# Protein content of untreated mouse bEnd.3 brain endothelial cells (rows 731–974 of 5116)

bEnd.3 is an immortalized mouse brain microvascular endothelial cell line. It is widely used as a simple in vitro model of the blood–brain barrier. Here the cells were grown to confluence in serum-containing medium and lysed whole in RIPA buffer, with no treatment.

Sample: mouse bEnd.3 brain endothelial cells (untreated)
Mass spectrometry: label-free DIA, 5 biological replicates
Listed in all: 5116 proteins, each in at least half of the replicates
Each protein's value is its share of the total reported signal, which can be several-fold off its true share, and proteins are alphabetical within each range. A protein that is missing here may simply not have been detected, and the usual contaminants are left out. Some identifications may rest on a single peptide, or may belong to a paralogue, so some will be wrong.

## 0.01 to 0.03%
Acaa1a [Q921H8]
Acadm [P45952]
Acads [Q07417]
Acadvl [P50544]
Acly [Q91V92]
Acot9 [Q9R0X4]
Acsf2 [Q8VCW8]
Actbl2 [Q8BFZ3]
Actr1b [Q8R5C5]
Afdn [Q9QZQ1]
Aifm1 [Q9Z0X1]
Aimp2 [Q8R010]
Ak3 [Q9WTP7]
Akap12 [Q9WTQ5]
Alad [P10518]
Aldh18a1 [Q9Z110]
Ampd2 [Q9DBT5]
Anxa11 [P97384]
Arhgap1 [Q5FWK3]
Arhgef40 [Q3UPH7]
Asap2 [Q7SIG6]
Ass1 [P16460]
Atg3 [Q9CPX6]
Atl3 [Q91YH5]
Atp5mk [Q78IK2]
Bag6 [Q9Z1R2]
Banf1 [O54962]
Bcap31 [Q61335]
Bles03 [Q8VD62]
Blvra [Q9CY64]
Btf3 [Q64152]
Bub3 [Q9WVA3]
Bzw1 [Q9CQC6]
Ca2 [P00920]
Cacybp [Q9CXW3]
Camk2d [Q6PHZ2]
Carhsp1 [Q9CR86]
Cast [P51125]
Cd81 [P35762]
Cdh13 [Q9WTR5]
Cfl2 [P45591]
Cldn5 [O54942]
Cndp2 [Q9D1A2]
Coro1b [Q9WUM3]
Cox6c [Q9CPQ1]
Cpne3 [Q8BT60]
Crmp1 [P97427]
Csde1 [Q91W50]
Cse1l [Q9ERK4]
Csrp2 [P97314]
Ctbp2 [P56546]
Ctla2a [P12399]
Dab2 [P98078]
Dctn1 [O08788]
Ddah1 [Q9CWS0]
Ddb1 [Q3U1J4]
Ddx1 [Q91VR5]
Ddx21 [Q9JIK5]
Dek [Q7TNV0]
Dhfr [P00375]
Dhx15 [O35286]
Dnaja2 [Q9QYJ0]
Dnajb11 [Q99KV1]
Dnm2 [P39054]
Dnm3 [Q8BZ98]
Dync1i2 [O88487]
Dync1li1 [Q8R1Q8]
Ech1 [O35459]
Eci1 [P42125]
Eif1 [P48024]
Eif3d [O70194]
Eif3e [P60229]
Eif3f [Q9DCH4]
Eif3h [Q91WK2]
Eif4g2 [Q62448]
Eif6 [O55135]
Eloc [P83940]
Endod1 [Q8C522]
F11r [O88792]
Fen1 [P39749]
Fh [P97807]
Fkbp3 [Q62446]
Galk1 [Q9R0N0]
Gart [Q64737]
Gcn1 [E9PVA8]
Glrx [Q9QUH0]
Glrx5 [Q80Y14]
Gna11 [P21278]
Gnas [P63094]
Gorasp2 [Q99JX3]
Gpd2 [Q64521]
Gps1 [Q99LD4]
Gpx1 [P11352]
Grn [P28798]
Gspt1 [Q8R050]
Gstm1 [P10649]
Gyg1 [Q9R062]
H2-D1 [P01899]
Hars1 [Q61035]
Hat1 [Q8BY71]
Hcls1 [P49710]
Hddc2 [Q3SXD3]
Hip1 [Q8VD75]
Hm13 [Q9D8V0]
Hmgb2 [P30681]
Hnrnpul2 [Q00PI9]
Hprt1 [P00493]
Hsd17b12 [O70503]
Iars1 [Q8BU30]
Inpp5d [Q9ES52]
Itgb4 [A2A863]
Kars1 [Q99MN1]
Kif5b [Q61768]
Kpna4 [O35343]
Lars1 [Q8BMJ2]
Lbr [Q3U9G9]
Lgals9 [O08573]
Lima1 [Q9ERG0]
Lims1 [Q99JW4]
Lonp1 [Q8CGK3]
Lxn [P70202]
Map3k3 [Q61084]
Map7d1 [A2AJI0]
Marcks [P26645]
Marcksl1 [P28667]
Mbnl1 [Q9JKP5]
Mrpl12 [Q9DB15]
Msh2 [P43247]
Mtch2 [Q791V5]
Mvp [Q9EQK5]
Myadm [O35682]
Myl3 [P09542]
Mylk [Q6PDN3]
Niban2 [Q8R1F1]
Nnt [Q61941]
Nomo1 [Q6GQT9]
Npc2 [Q9Z0J0]
Nt5c [Q9JM14]
Nucb2 [P81117]
Oat [P29758]
Ostf1 [Q62422]
Pabpn1 [Q8CCS6]
Pafah1b1 [P63005]
Pak2 [Q8CIN4]
Pakap [O54931]
Parva [Q9EPC1]
Pc [Q05920]
Pdap1 [Q3UHX2]
Pdcd5 [P56812]
Pdhb [Q9D051]
Pdlim5 [Q8CI51]
Pfkl [P12382]
Pgm2 [Q7TSV4]
Picalm [Q7M6Y3]
Pitpna [P53810]
Pitpnb [P53811]
Plbd2 [Q3TCN2]
Plcg1 [Q62077]
Plod3 [Q9R0E1]
Poglut1 [Q8BYB9]
Ppic [P30412]
Ppm1g [Q61074]
Ppp1ca [P62137]
Ppp2r2a [Q6P1F6]
Ppp3ca [P63328]
Prcp [Q7TMR0]
Prkaca [P05132]
Prkar1a [Q9DBC7]
Prps1 [Q9D7G0]
Psmb5 [O55234]
Psmc5 [P62196]
Psmd13 [Q9WVJ2]
Psmd7 [P26516]
Psmd8 [Q9CX56]
Psph [Q99LS3]
Ptpa [P58389]
Puf60 [Q3UEB3]
Pxn [Q8VI36]
Rab18 [P35293]
Rbm14 [Q8C2Q3]
Rcn2 [Q8BP92]
Rigi [Q6Q899]
Rps15 [P62843]
Rps29 [P62274]
Rras2 [P62071]
Rtcb [Q99LF4]
Sacm1l [Q9EP69]
Sae1 [Q9R1T2]
Sarnp [Q9D1J3]
Scp2 [P32020]
Sec22b [O08547]
Sec23a [Q01405]
Sec31a [Q3UPL0]
Sec61b [Q9CQS8]
Sfxn1 [Q99JR1]
Sh3glb1 [Q9JK48]
Slc25a11 [Q9CR62]
Slc25a24 [Q8BMD8]
Snrnp200 [Q6P4T2]
Snrnp70 [Q62376]
Snrpa [Q62189]
Snrpb [P27048]
Sntb2 [Q61235]
Snu13 [Q9D0T1]
Snx2 [Q9CWK8]
Snx5 [Q9D8U8]
Sorbs2 [Q3UTJ2]
Spr [Q64105]
Sqor [Q9R112]
Srm [Q64674]
Srsf2 [Q62093]
Srsf7 [Q8BL97]
Ssr4 [Q62186]
Ssrp1 [Q08943]
Stmn1 [P54227]
Stmn2 [P55821]
Stt3a [P46978]
Suclg2 [Q9Z2I8]
Synpo [Q8CC35]
Tax1bp3 [Q9DBG9]
Thbd [P15306]
Thop1 [Q8C1A5]
Timp3 [P39876]
Tjp2 [Q9Z0U1]
Tm9sf3 [Q9ET30]
Tmed5 [Q9CXE7]
Tmem43 [Q9DBS1]
Tmsb4x [P20065]
Tmx1 [Q8VBT0]
Tnks1bp1 [P58871]
Tnpo1 [Q8BFY9]
Tomm22 [Q9CPQ3]
Tpp2 [Q64514]
Trap1 [Q9CQN1]
Tsfm [Q9CZR8]
Ubxn1 [Q922Y1]
Ufd1 [P70362]
Uggt1 [Q6P5E4]
Upf1 [Q9EPU0]
Usp14 [Q9JMA1]
Vapb [Q9QY76]
Vps26a [P40336]
Vps35 [Q9EQH3]
Xpo1 [Q6P5F9]